== DYNC1LI1 (Dynein light intermediate chain), Chlorocebus sabaeus [A0A0D9RB03] ==

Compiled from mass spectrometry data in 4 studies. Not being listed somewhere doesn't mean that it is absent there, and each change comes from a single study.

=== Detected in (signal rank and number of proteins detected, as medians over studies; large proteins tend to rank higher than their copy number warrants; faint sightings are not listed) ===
- COS-7 cells [no. 960 of 7900 (1 study)]
- Vero E6 cells [no. 1500 of 5100 (2 studies, 450 to 2500)]
- Vero E6 cells (Chlorocebus sabaeus with Severe acute respiratory syndrome coronavirus 2) [no. 1500 of 4400 (3 studies, 470 to 2600)]